BMAL1 chromatin immunoprecipitation with benzonase versus IgG control in mouse liver at ZT7

Mouse livers collected at ZT7, near the daily peak of BMAL1/CLOCK binding to DNA, were crosslinked with formaldehyde. Chromatin was immunoprecipitated with an anti-BMAL1 antibody or control IgG after benzonase digestion of nucleic acids. BMAL1 partners with CLOCK to form the core circadian transcriptional activator. Benzonase removes associations bridged by DNA or RNA, so the remaining enrichment favours more direct contacts.

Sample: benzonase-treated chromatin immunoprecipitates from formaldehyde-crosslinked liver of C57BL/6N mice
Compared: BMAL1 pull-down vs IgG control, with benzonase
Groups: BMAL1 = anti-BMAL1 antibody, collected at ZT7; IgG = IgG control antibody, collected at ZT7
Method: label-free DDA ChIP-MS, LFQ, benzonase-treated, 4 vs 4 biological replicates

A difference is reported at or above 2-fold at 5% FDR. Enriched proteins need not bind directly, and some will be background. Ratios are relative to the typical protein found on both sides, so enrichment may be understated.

Of 2902 proteins compared, 84 were enriched.

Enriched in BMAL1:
gene_name,protein,fold_change,same_direction_in,q
Isoc2a,Isochorismatase domain-containing protein 2A,6.2x,4/4,0.02
Itgb1,Integrin beta-1,5.7x,4/4,0.005
Smarcc1,SWI/SNF complex subunit SMARCC1,5.4x,2/2,0.02
Cdh1,Cadherin-1,4.6x,4/4,0.001
Cpox,"Oxygen-dependent coproporphyrinogen-III oxidase, mitochondrial",4.2x,4/4,0.01
Daam1,Disheveled-associated activator of morphogenesis 1,4.2x,4/4,0.001
Nup214,Nuclear pore complex protein Nup214,4x,4/4,0.001
Apoa5,Apolipoprotein A-V,3.8x,4/4,0.005
Slc25a11,Mitochondrial 2-oxoglutarate/malate carrier protein,3.5x,4/4,0.004
Tpp2,Tripeptidyl-peptidase 2,3.3x,4/4,0.05
Txlng,Gamma-taxilin,3.3x,4/4,0.003
Phyhd1,Phytanoyl-CoA dioxygenase domain-containing protein 1,3.1x,4/4,0.003
Mpp1,55 kDa erythrocyte membrane protein,3x,4/4,0.002
Myo1d,Unconventional myosin-Id,3x,4/4,0.004
Prmt1,Protein arginine N-methyltransferase 1,2.9x,4/4,0.003
Ndufs7,"NADH dehydrogenase [ubiquinone] iron-sulfur protein 7, mitochondrial",2.9x,4/4,0.005
Ccdc86,Coiled-coil domain-containing protein 86,2.9x,4/4,0.02
Fam136a,Protein FAM136A,2.7x,4/4,0.008
Stag1,Cohesin subunit SA-1,2.7x,4/4,0.005
Acad10,Acyl-CoA dehydrogenase family member 10,2.7x,4/4,0.02
Eif3m,Eukaryotic translation initiation factor 3 subunit M,2.6x,4/4,0.002
Ascc3,Activating signal cointegrator 1 complex subunit 3,2.6x,4/4,0.01
Hsdl2,Hydroxysteroid dehydrogenase-like protein 2,2.6x,4/4,0.004
Rangap1,Ran GTPase-activating protein 1,2.6x,4/4,0.02
Supv3l1,"ATP-dependent RNA helicase SUPV3L1, mitochondrial",2.6x,4/4,0.02
Srfbp1,Serum response factor-binding protein 1,2.6x,4/4,0.02
Spcs3,Signal peptidase complex subunit 3,2.5x,4/4,0.04
Cyp2d26,Cytochrome P450 2D26,2.5x,4/4,0.005
Cad,Multifunctional protein CAD,2.5x,4/4,0.009
Nmnat1,Nicotinamide/nicotinic acid mononucleotide adenylyltransferase 1,2.5x,4/4,0.006
Csrp1,Cysteine and glycine-rich protein 1,2.5x,4/4,0.02
Fahd2a,"Oxaloacetate tautomerase Fahd2a, mitochondrial",2.4x,4/4,0.04
Cyp3a11,Cytochrome P450 3A11,2.4x,4/4,0.004
Cyp4a14,Cytochrome P450 4A14,2.4x,4/4,0.007
Hsd17b11,Estradiol 17-beta-dehydrogenase 11,2.3x,4/4,0.02
Zmynd11,Zinc finger MYND domain-containing protein 11,2.3x,4/4,0.006
Hgs,Hepatocyte growth factor-regulated tyrosine kinase substrate,2.3x,4/4,0.02
Gmps,GMP synthase [glutamine-hydrolyzing],2.3x,4/4,0.03
Sec24d,"SEC24 homolog D, COPII coat complex component",2.2x,4/4,0.005
Cmtr1,Cap-specific mRNA (nucleoside-2'-O-)-methyltransferase 1,2.2x,4/4,0.04
Phgdh,D-3-phosphoglycerate dehydrogenase,2.2x,4/4,0.02
Dcakd,Dephospho-CoA kinase domain-containing protein,2.2x,4/4,0.05
Septin4,Septin-4,2.2x,2/2,0.05
Ugt1a5,UDP-glucuronosyltransferase,2.2x,4/4,0.005
Gsr,"Glutathione reductase, mitochondrial",2.2x,4/4,0.02
Kyat1,Kynurenine--oxoglutarate transaminase 1,2.2x,4/4,0.008
Brd2,Bromodomain-containing protein 2,2.2x,4/4,0.006
Gpt2,Alanine aminotransferase 2,2.2x,4/4,0.03
Rbm27,RNA-binding protein 27,2.1x,4/4,0.01
Cndp2,Cytosolic non-specific dipeptidase,2.1x,4/4,0.008
Fggy,FGGY carbohydrate kinase domain-containing protein,2.1x,4/4,0.02
Skic3,Superkiller complex protein 3,2.1x,4/4,0.008
Ggcx,Vitamin K-dependent gamma-carboxylase,2.1x,4/4,0.05
Rbm22,Pre-mRNA-splicing factor RBM22,2.1x,4/4,0.04
Clip1,CAP-Gly domain-containing linker protein 1,2.1x,4/4,0.005
Cox5a,"Cytochrome c oxidase subunit 5A, mitochondrial",2.1x,4/4,0.02
Gfm1,"Elongation factor G, mitochondrial",2.1x,4/4,0.004
Wdr5,WD repeat-containing protein 5,2.1x,4/4,0.04
Drg1,Developmentally-regulated GTP-binding protein 1,2x,4/4,0.003
Yy1,Transcriptional repressor protein YY1,2x,4/4,0.02
Abca6,ATP-binding cassette sub-family A member 6,2x,4/4,0.008

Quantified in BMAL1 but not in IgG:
gene,protein_name,replicates_detected
Bcam,Basal cell adhesion molecule,4/4
Amot,Angiomotin,4/4
Ccdc85b,Coiled-coil domain-containing protein 85B,4/4
Trpv4,Transient receptor potential cation channel subfamily V member 4,4/4
Trim33,E3 ubiquitin-protein ligase TRIM33,4/4
Fhl2,Four and a half LIM domains protein 2,4/4
L3hypdh,Trans-L-3-hydroxyproline dehydratase,4/4
Surf4,Surfeit locus protein 4,4/4
Cyp3a41a,Cytochrome P450 3A41,4/4
Champ1,Chromosome alignment-maintaining phosphoprotein 1,4/4
Bmal1,Basic helix-loop-helix ARNT-like protein 1,4/4
Parp14,Protein mono-ADP-ribosyltransferase PARP14,4/4
Fn3krp,Ketosamine-3-kinase,4/4
Ocln,Occludin,4/4
Sdc4,Syndecan-4,4/4
Dnajc2,DnaJ homolog subfamily C member 2,4/4
Stk24,Serine/threonine-protein kinase 24,4/4
Tlcd2,TLC domain-containing protein 2,4/4
Myo9b,Unconventional myosin-IXb,4/4
Pcmt1,Protein-L-isoaspartate(D-aspartate) O-methyltransferase,4/4
Ilkap,Integrin-linked kinase-associated serine/threonine phosphatase 2C,4/4
Lsm8,U6 snRNA-associated Sm-like protein LSm8,4/4
Rasip1,Ras-interacting protein 1,4/4

BMAL1 itself was detected in its pull-down but not in the IgG control. Few enriched proteins are transcriptional regulators; exceptions include the SWI/SNF subunit SMARCC1, cohesin subunit STAG1, TRIM33 and ZMYND11. Many others, such as integrin beta-1, E-cadherin and the mitochondrial carrier SLC25A11, probably reflect background from the crude extract that survives nuclease treatment.